SAUSA300_0443, YibE/F-like protein, Staphylococcus aureus [A0A0H2XGH7]

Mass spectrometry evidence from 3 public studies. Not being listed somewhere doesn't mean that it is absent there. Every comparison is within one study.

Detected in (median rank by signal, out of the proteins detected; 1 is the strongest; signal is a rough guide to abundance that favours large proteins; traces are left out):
• cultured cells — rank 1400 of 1900 (1 study)

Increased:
• Staphylococcus aureus USA300 Lac (JE2) cells; 6 µM L15 (5 h) vs DMSO: 6.1x (n=4)
• Staphylococcus aureus USA300 JE2 cultures in BHI broth; cefazolin (16 µg/mL) vs untreated: 4.4x (n=3)

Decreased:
• cells of Staphylococcus aureus USA300 LAC grown in TSB; 16 h vs 3 h of growth: 1.7x (n=4)

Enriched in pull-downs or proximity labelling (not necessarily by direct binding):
• Staphylococcus aureus USA300 Lac (JE2) cells, UV-irradiated, biotin-clicked and streptavidin-enriched; 3 µM L15 probe vs DMSO: 4.1x (n=4)
• Staphylococcus aureus USA300 Lac (JE2) cells, UV-irradiated, biotin-clicked and streptavidin-enriched; 6 µM L15 probe vs DMSO: 5.9x (n=4)